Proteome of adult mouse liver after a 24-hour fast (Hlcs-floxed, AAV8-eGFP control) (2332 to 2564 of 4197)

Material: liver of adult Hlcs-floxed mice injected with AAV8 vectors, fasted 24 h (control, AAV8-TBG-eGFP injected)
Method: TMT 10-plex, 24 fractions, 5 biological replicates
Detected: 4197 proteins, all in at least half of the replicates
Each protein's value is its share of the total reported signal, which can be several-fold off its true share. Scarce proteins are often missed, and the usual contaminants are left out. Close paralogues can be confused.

rank	gene or accession	protein	share (ppm)
2332	Arglu1	Arginine and glutamate-rich protein 1	52
2333	XP_006538839.1	eukaryotic translation initiation factor 4 gamma 3 isoform X1	52
2334	Tomm40	Mitochondrial import receptor subunit TOM40 homolog	52
2335	Pfkl	ATP-dependent 6-phosphofructokinase, liver type	52
2336	Ccdc43	Coiled-coil domain-containing protein 43	52
2337	XP_006506147.2	G protein-regulated inducer of neurite outgrowth 3 isoform X1	52
2338	Lancl2	LanC-like protein 2	52
2339	Psmb2	Proteasome subunit beta type-2	52
2340	Ctbs	Di-N-acetylchitobiase	51
2341	Polr2h	DNA-directed RNA polymerases I, II, and III subunit RPABC3	51
2342	Pfdn2	Prefoldin subunit 2	51
2343	Arhgap17	Rho GTPase-activating protein 17	51
2344	Ssr3	Translocon-associated protein subunit gamma	51
2345	XP_036012823.1	nuclear fragile X mental retardation-interacting protein 2 isoform X1	51
2346	Cwc15	Spliceosome-associated protein CWC15 homolog	51
2347	Appl1	DCC-interacting protein 13-alpha	51
2348	Fn3krp	Ketosamine-3-kinase	51
2349	Akr1c12	aldo-keto reductase family 1, member C12	51
2350	XP_011246340.1	plasma membrane calcium-transporting ATPase 4 isoform X9	51
2351	Ranbp2	E3 SUMO-protein ligase RanBP2	51
2352	XP_036011333.1	eukaryotic translation initiation factor 1-like	51
2353	Ppm1f	Protein phosphatase 1F	50
2354	Syap1	Synapse-associated protein 1	50
2355	Ampd2	AMP deaminase 2	50
2356	XP_030100551.1	U8 snoRNA-decapping enzyme isoform X1	50
2357	XP_006526643.1	Golgi-specific brefeldin A-resistance guanine nucleotide exchange factor 1 isoform X1	50
2358	Golga5	Golgin subfamily A member 5	50
2359	Galk2	N-acetylgalactosamine kinase	50
2360	Stk38	Serine/threonine-protein kinase 38	50
2361	Mrpl24	Large ribosomal subunit protein uL24m	50
2362	Mup3	Major urinary protein 3	50
2363	Krt8	Keratin, type II cytoskeletal 8	50
2364	Srd5a1	3-oxo-5-alpha-steroid 4-dehydrogenase 1	50
2365	Pxmp4	Peroxisomal membrane protein 4	50
2366	Commd10	COMM domain-containing protein 10	50
2367	Lin7a	Protein lin-7 homolog A	50
2368	Nck1	SH2/SH3 adapter protein Nck1	50
2369	XP_006500405.1	cytoskeleton-associated protein 5 isoform X1	50
2370	Pdcd10	Programmed cell death protein 10	50
2371	ND5	NADH dehydrogenase subunit 5 (mitochondrion)	50
2372	Swap70	Switch-associated protein 70	49
2373	Hcfc1	host cell factor 1 isoform X1	49
2374	Cops6	COP9 signalosome complex subunit 6	49
2375	Cab39l	Calcium-binding protein 39-like	49
2376	NP_001363931.1	magnesium transporter protein 1 isoform 2 precursor	49
2377	Fbxo22	F-box only protein 22	49
2378	Apom	Apolipoprotein M	49
2379	Nt5e	5'-nucleotidase	49
2380	Fkbp11	Peptidyl-prolyl cis-trans isomerase FKBP11	49
2381	Cryl1	Lambda-crystallin homolog	49
2382	Tollip	Toll-interacting protein	49
2383	Inpp1	inositol polyphosphate 1-phosphatase isoform X1	49
2384	Susd2	Sushi domain-containing protein 2	49
2385	Sdsl	Serine dehydratase-like	49
2386	Arpin	Arpin	49
2387	Ctbp2	C-terminal-binding protein 2	49
2388	Tars2	Threonine--tRNA ligase, mitochondrial	49
2389	Cdadc1	Cytidine and dCMP deaminase domain-containing protein 1	49
2390	NP_001372637.1	titin isoform 3	49
2391	Smad4	Mothers against decapentaplegic homolog 4	49
2392	Mtrex	Exosome RNA helicase MTR4	48
2393	Gpihbp1	Glycosylphosphatidylinositol-anchored high density lipoprotein-binding protein 1	48
2394	Gstt3	Glutathione S-transferase theta-3	48
2395	Ddx3x	ATP-dependent RNA helicase DDX3X	48
2396	XP_030098832.1	ER membrane protein complex subunit 10 isoform X1	48
2397	XP_011243630.1	FYN-binding protein 1 isoform X1	48
2398	Eloa	Elongin-A	48
2399	Anxa13	Annexin A13	48
2400	Prps2	Ribose-phosphate pyrophosphokinase 2	48
2401	Nagk	N-acetyl-D-glucosamine kinase isoform 3	48
2402	Patj	InaD-like protein	48
2403	Dlgap4	Disks large-associated protein 4	48
2404	Ccdc6	Coiled-coil domain-containing protein 6	48
2405	Ndufa11	NADH dehydrogenase [ubiquinone] 1 alpha subcomplex subunit 11	48
2406	Ahsa2	Activator of 90 kDa heat shock protein ATPase homolog 2	48
2407	Mrpl43	39S ribosomal protein L43, mitochondrial	48
2408	Gga1	ADP-ribosylation factor-binding protein GGA1	48
2409	XP_006509052.1	ankyrin-1 isoform X1	48
2410	Tmem87a	Transmembrane protein 87A	47
2411	Prkaa2	5'-AMP-activated protein kinase catalytic subunit alpha-2	47
2412	Septin5	Septin-5	47
2413	Rps12	Small ribosomal subunit protein eS12	47
2414	XP_006532224.1	beta-enolase isoform X1	47
2415	Rps27a	Ubiquitin-ribosomal protein eS31 fusion protein	47
2416	NP_001346078.1	U6 snRNA-associated Sm-like protein LSm7 isoform 1	47
2417	Kpna2	Importin subunit alpha-1	47
2418	Kpna1	Importin subunit alpha-5	47
2419	Serpinh1	Serpin H1	47
2420	Rp2	Protein XRP2	47
2421	Mpdu1	mannose-P-dolichol utilization defect 1 protein isoform 1	47
2422	Eef1d	Elongation factor 1-delta	47
2423	XP_036021821.1	putative RNA-binding protein Luc7-like 2 isoform X1	47
2424	Rab4a	Ras-related protein Rab-4A	47
2425	XP_030100878.1	DNA-directed RNA polymerase, mitochondrial isoform X1	47
2426	XP_006540845.1	tight junction protein ZO-1 isoform X6	47
2427	Dnajb12	DnaJ homolog subfamily B member 12	47
2428	Pdcd6	Programmed cell death protein 6	46
2429	Gtf2f2	General transcription factor IIF subunit 2	46
2430	Larp7	La-related protein 7	46
2431	Krt18	Keratin, type I cytoskeletal 18	46
2432	Met	hepatocyte growth factor receptor isoform X1	46
2433	Steap4	Metalloreductase STEAP4	46
2434	Nectin2	Nectin-2	46
2435	Lmnb1	Lamin-B1	46
2436	Psmb9	Proteasome subunit beta type-9	46
2437	Prpf19	Pre-mRNA-processing factor 19	46
2438	XP_036013670.1	40S ribosomal protein S25-like	46
2439	Nudt14	Uridine diphosphate glucose pyrophosphatase NUDT14	46
2440	Klc4	Kinesin light chain 4	46
2441	Prrc2a	Protein PRRC2A	46
2442	Wbp2	WW domain-binding protein 2	46
2443	Surf4	Surfeit locus protein 4	46
2444	Thop1	Thimet oligopeptidase	46
2445	Nme3	Nucleoside diphosphate kinase 3	46
2446	Mob2	MOB kinase activator 2 isoform X1	46
2447	Acmsd	2-amino-3-carboxymuconate-6-semialdehyde decarboxylase	46
2448	Rabep1	Rab GTPase-binding effector protein 1	46
2449	Tor1a	Torsin-1A	46
2450	Ctnnbl1	Beta-catenin-like protein 1	46
2451	XP_011243001.1	neurolysin, mitochondrial isoform X1	46
2452	Wasf2	Actin-binding protein WASF2	46
2453	Ppm1k	Protein phosphatase Mn(2+)-dependent 1K	46
2454	Agpat2	1-acyl-sn-glycerol-3-phosphate acyltransferase beta	46
2455	Pcna	Proliferating cell nuclear antigen	46
2456	Srsf7	Serine/arginine-rich splicing factor 7	45
2457	Serpina10	Protein Z-dependent protease inhibitor	45
2458	Errfi1	ERBB receptor feedback inhibitor 1	45
2459	XP_006516573.1	estradiol 17 beta-dehydrogenase 5 isoform X1	45
2460	Exosc7	Exosome complex exonuclease RRP42	45
2461	XP_006504585.1	methyltransferase-like protein 27 isoform X1	45
2462	Marcksl1	MARCKS-related protein	45
2463	Bclaf1	Bcl-2-associated transcription factor 1	45
2464	Lsm6	U6 snRNA-associated Sm-like protein LSm6	45
2465	XP_036008429.1	3 beta-hydroxysteroid dehydrogenase type 7 isoform X1	45
2466	Eif3m	Eukaryotic translation initiation factor 3 subunit M	45
2467	Lyrm4	LYR motif-containing protein 4	45
2468	Spcs3	Signal peptidase complex subunit 3	45
2469	Stk16	Serine/threonine-protein kinase 16	45
2470	Ccar1	Cell division cycle and apoptosis regulator protein 1	45
2471	Cdc42bpb	Serine/threonine-protein kinase MRCK beta	45
2472	Ndufa3	NADH dehydrogenase [ubiquinone] 1 alpha subcomplex subunit 3	45
2473	Ugt1a6b	UDP glucuronosyltransferase 1 family, polypeptide A6B precursor	45
2474	XP_030105881.1	WASH complex subunit 1 isoform X1	45
2475	Cdc34	Ubiquitin-conjugating enzyme E2 R1	45
2476	Nt5c3a	Cytosolic 5'-nucleotidase 3A	45
2477	Bcs1l	Mitochondrial chaperone BCS1	45
2478	F12	Coagulation factor XII	45
2479	Gosr2	Golgi SNAP receptor complex member 2	45
2480	Ppp1ca	Serine/threonine-protein phosphatase PP1-alpha catalytic subunit	45
2481	Pdp2	[Pyruvate dehydrogenase [acetyl-transferring]]-phosphatase 2, mitochondrial	45
2482	Hfe	Hereditary hemochromatosis protein homolog	45
2483	Samm50	Sorting and assembly machinery component 50 homolog	44
2484	Zpr1	Zinc finger protein ZPR1	44
2485	NP_001347023.1	spliceosome-associated protein CWC27 homolog isoform 2	44
2486	Ube2v2	Ubiquitin-conjugating enzyme E2 variant 2	44
2487	XP_011237746.1	pyruvate dehydrogenase (acetyl-transferring) kinase isozyme 1, mitochondrial isoform X1	44
2488	XP_036015702.1	mannan-binding lectin serine protease 1 isoform X1	44
2489	Syne2	Nesprin-2	44
2490	Rps27	Small ribosomal subunit protein eS27	44
2491	XP_006500539.1	transmembrane 9 superfamily member 4 isoform X1	44
2492	Actr1b	Beta-centractin	44
2493	Akt2	RAC-beta serine/threonine-protein kinase	44
2494	Elp2	Elongator complex protein 2	44
2495	Plpp1	Phospholipid phosphatase 1	44
2496	Txndc15	Thioredoxin domain-containing protein 15	44
2497	Tomm34	Mitochondrial import receptor subunit TOM34	44
2498	XP_011245731.2	serine/threonine-protein kinase A-Raf isoform X1	44
2499	Arhgap1	Rho GTPase-activating protein 1	44
2500	Pdcl3	Phosducin-like protein 3	44
2501	Zbed5	SCAN domain containing 3 isoform 1	44
2502	Hccs	Holocytochrome c-type synthase	43
2503	Ppp4c	Serine/threonine-protein phosphatase 4 catalytic subunit	43
2504	Stab2	Stabilin-2	43
2505	Dab2	Disabled homolog 2	43
2506	Brox	BRO1 domain-containing protein BROX	43
2507	Wbp11	WW domain-binding protein 11	43
2508	Raly	RNA-binding protein Raly	43
2509	Ppp2r5a	Serine/threonine-protein phosphatase 2A 56 kDa regulatory subunit alpha isoform	43
2510	Tmed9	Transmembrane emp24 domain-containing protein 9	43
2511	Ap2s1	AP-2 complex subunit sigma	43
2512	XP_006517665.1	28S ribosomal protein S27, mitochondrial isoform X1	43
2513	Pgpep1	Pyroglutamyl-peptidase 1	43
2514	Trmu	Mitochondrial tRNA-specific 2-thiouridylase 1	43
2515	Chp1	Calcineurin B homologous protein 1	43
2516	XP_006505762.1	murinoglobulin-2 isoform X1	42
2517	Galns	N-acetylgalactosamine-6-sulfatase	42
2518	Uba3	NEDD8-activating enzyme E1 catalytic subunit	42
2519	Psme4	Proteasome activator complex subunit 4	42
2520	Cyp7a1	Cytochrome P450 7A1	42
2521	Phpt1	14 kDa phosphohistidine phosphatase isoform X1	42
2522	Bub3	Mitotic checkpoint protein BUB3	42
2523	Smc3	Structural maintenance of chromosomes protein 3	42
2524	Mdp1	Magnesium-dependent phosphatase 1	42
2525	Ik	Protein Red	42
2526	Tatdn1	Deoxyribonuclease TATDN1	42
2527	Tymp	Thymidine phosphorylase	42
2528	Mapkap1	Target of rapamycin complex 2 subunit MAPKAP1	42
2529	Vnn3	Vascular non-inflammatory molecule 3	42
2530	Fars2	Phenylalanine--tRNA ligase, mitochondrial	42
2531	Ipo9	importin-9 isoform 1	42
2532	Mrpl55	Large ribosomal subunit protein mL55	42
2533	Dhcr24	Delta(24)-sterol reductase	42
2534	XP_006513915.1	cleavage and polyadenylation specificity factor subunit 6 isoform X1	42
2535	Vnn1	Pantetheinase	42
2536	Lyrm2	LYR motif-containing protein 2	42
2537	Mrps26	Small ribosomal subunit protein mS26	42
2538	Eif2s3x	Eukaryotic translation initiation factor 2 subunit 3, X-linked	42
2539	Mindy3	Ubiquitin carboxyl-terminal hydrolase MINDY-3	42
2540	Abhd4	(Lyso)-N-acylphosphatidylethanolamine lipase	42
2541	Trmt1l	tRNA (guanine(27)-N(2))-dimethyltransferase	41
2542	Tor1b	Torsin-1B	41
2543	Grsf1	G-rich sequence factor 1	41
2544	Isca1	Iron-sulfur cluster assembly 1 homolog, mitochondrial	41
2545	Esrp2	Epithelial splicing regulatory protein 2	41
2546	Atp6v1g1	V-type proton ATPase subunit G 1	41
2547	Sc5d	Lathosterol oxidase	41
2548	Plcg1	1-phosphatidylinositol 4,5-bisphosphate phosphodiesterase gamma-1	41
2549	Dync1li1	Cytoplasmic dynein 1 light intermediate chain 1	41
2550	Capza1	F-actin-capping protein subunit alpha-1 isoform 1	41
2551	Amy2a5	Pancreatic alpha-amylase 2a5	41
2552	Znf207	BUB3-interacting and GLEBS motif-containing protein ZNF207	41
2553	Sos1	Son of sevenless homolog 1	41
2554	Ormdl3	ORM1-like protein 3	41
2555	Elovl2	Very long chain fatty acid elongase 2	41
2556	Helz2	helicase with zinc finger domain 2 isoform X2	41
2557	XP_006495955.1	X-ray repair cross-complementing protein 5 isoform X1	41
2558	Chm	rab proteins geranylgeranyltransferase component A 1 isoform 1	41
2559	XP_011240384.1	probable cysteine--tRNA ligase, mitochondrial isoform X1	41
2560	Pts	6-pyruvoyl tetrahydrobiopterin synthase	41
2561	Eif6	Eukaryotic translation initiation factor 6	40
2562	Ubqln2	Ubiquilin-2	40
2563	Smap2	Stromal membrane-associated protein 2	40
2564	Ergic3	Endoplasmic reticulum-Golgi intermediate compartment protein 3	40